Gossypium hirsutum LOC107931280 – beta-fructofuranosidase [A0A1U8LVS1]

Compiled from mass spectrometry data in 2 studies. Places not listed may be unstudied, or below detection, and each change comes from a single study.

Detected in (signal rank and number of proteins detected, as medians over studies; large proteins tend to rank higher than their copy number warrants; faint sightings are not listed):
* pollen, binucleate microspore stage — #530 of 4500 (1 study)
* pollen — #260 of 810 (1 study)
* pollen, uninucleate microspore stage — #2300 of 4400 (1 study)
* pollen, tetrad stage — #2500 of 4400 (1 study)